**Trypanosoma cruzi Intraflagellar transport protein 52 (C4B63_4g431)**

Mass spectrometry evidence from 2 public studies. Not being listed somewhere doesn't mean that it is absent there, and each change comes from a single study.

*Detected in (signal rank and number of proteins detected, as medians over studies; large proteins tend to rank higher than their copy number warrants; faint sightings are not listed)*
- cultured cells — rank 1600 of 3200 (1 study)
- trypomastigotes — rank 1400 of 2300 (1 study)
- cultured cells (Trypanosoma cruzi with Rattus norvegicus) — rank 1700 of 3100 (1 study)